F2r Proteinase-activated receptor 1 in Rattus norvegicus [P26824]

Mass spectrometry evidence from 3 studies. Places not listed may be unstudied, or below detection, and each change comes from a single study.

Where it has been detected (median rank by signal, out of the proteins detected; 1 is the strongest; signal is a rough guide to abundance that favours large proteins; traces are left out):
• bone marrow mesenchymal stromal cells; rank 5100 of 7300 (1 study)

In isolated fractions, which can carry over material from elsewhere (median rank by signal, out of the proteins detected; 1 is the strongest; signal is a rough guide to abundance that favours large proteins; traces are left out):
• L6 myoblasts, membranes; rank 1800 of 6200 (1 study)

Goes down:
• membrane-enriched fraction of rat L6 myoblast cell line differentiated into myotubes; 1 day of differentiation vs undifferentiated myoblasts: 1.5-fold (n=3)
• membrane-enriched fraction of rat L6 myoblast cell line differentiated into myotubes; 3 days of differentiation vs undifferentiated myoblasts: 1.6-fold (n=3)
• membrane-enriched fraction of rat L6 myoblast cell line differentiated into myotubes; 7-day myotubes vs undifferentiated myoblasts: 1.8-fold (n=3)

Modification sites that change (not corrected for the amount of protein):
• S425 phosphorylation (P26824): differentiated rat L6 myotubes; DNP vs untreated: 2.9-fold lower (n=4)